**Haloferax volcanii alaS1 (alanine--tRNA ligase)**

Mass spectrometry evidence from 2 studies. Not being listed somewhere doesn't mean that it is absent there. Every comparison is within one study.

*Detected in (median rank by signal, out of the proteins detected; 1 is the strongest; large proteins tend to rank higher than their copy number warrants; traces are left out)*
  cultured cells | no. 95 of 2200 (1 study)

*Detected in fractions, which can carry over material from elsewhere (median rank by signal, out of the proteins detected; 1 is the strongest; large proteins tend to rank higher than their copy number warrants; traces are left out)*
  cultured cells, soluble fraction | no. 230 of 2200 (1 study)
  cultured cells, membranes | no. 480 of 2200 (1 study)